Central carbon metabolites in liver of vehicle-treated wild-type male mice

Young male C57BL/6N mice received sesame oil by oral gavage every four days for 28 days, as controls for a study of the dioxin TCDD. Liver extracts were analysed with a targeted panel of glycolytic, pentose phosphate pathway, TCA cycle, amino acid and glutathione metabolites, using ion-pairing LC-MS in negative mode.

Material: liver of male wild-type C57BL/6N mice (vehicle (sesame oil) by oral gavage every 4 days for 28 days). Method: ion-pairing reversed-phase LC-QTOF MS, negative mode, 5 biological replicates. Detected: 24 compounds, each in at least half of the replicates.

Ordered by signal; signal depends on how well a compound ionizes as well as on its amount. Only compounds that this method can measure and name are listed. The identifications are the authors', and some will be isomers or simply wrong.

  Glutathione
  Malic acid
  Glutathione disulfide
  Fructose 6-phosphate or Glucose 6-phosphate
  Glutamic acid
  Succinic acid
  Sedoheptulose 7-phosphate
  Fumaric acid
  Xylulose 5-phosphate or Ribose 5-phosphate or Ribulose 5-phosphate
  Citric acid
  Pyruvic acid
  cis-Aconitic acid
  2-Oxoglutaric acid
  Aspartic acid
  Serine
  Glutamine
  Lactic acid
  Phosphoenolpyruvic acid
  6-Phosphogluconic acid
  2-Phosphoglyceric acid or 3-Phosphoglyceric acid
  Dihydroxyacetone phosphate
  Glycine
  Erythrose 4-phosphate
  Oxaloacetic acid

Reduced and oxidized glutathione and malate give the strongest signals in this panel. Sugar phosphates that co-elute are reported together, for example glucose 6-phosphate with fructose 6-phosphate. Signal strength in electrospray depends on the compound, so the order does not reflect true concentrations.